LOC107951807, Profilin in Gossypium hirsutum

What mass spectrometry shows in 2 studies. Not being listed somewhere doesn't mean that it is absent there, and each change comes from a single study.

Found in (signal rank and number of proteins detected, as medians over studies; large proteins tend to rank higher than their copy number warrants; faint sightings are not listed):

• pollen, binucleate microspore stage | no. 92 of 4500 (1 study)
• pollen | no. 120 of 810 (1 study)
• leaf | no. 2000 of 3000 (1 study)